**CDC23 (TPR_REGION domain-containing protein) in Gallus gallus**

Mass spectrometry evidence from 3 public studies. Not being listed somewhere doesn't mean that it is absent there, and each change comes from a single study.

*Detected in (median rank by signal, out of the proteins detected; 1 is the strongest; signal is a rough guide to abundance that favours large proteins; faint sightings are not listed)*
* chondrogenic micromass culture [rank 2600 of 5900 (1 study)]
* DT40 cells [rank 2800 of 6100 (1 study)]
* midbrain [rank 4000 of 5800 (1 study)]

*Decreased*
* day 15 vs day 1 of chondrogenic culture — chondrogenic micromass cultures from chicken embryonic limb bud chondroprogenitor cells — 1.9x (n=3)